## BV898_08120 – 60S ribosomal protein L38 in Hypsibius exemplaris [A0A1W0WRJ1]

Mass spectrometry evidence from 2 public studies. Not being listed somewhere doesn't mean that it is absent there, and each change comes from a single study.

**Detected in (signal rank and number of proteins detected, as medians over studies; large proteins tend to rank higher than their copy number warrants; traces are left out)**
whole organism [no. 140 of 2700 (1 study)]
whole body [no. 810 of 1700 (1 study)]

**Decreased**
500 Gy gamma irradiation with 18 h recovery vs untreated — whole adult Hypsibius exemplaris tardigrades — 2x (n=3)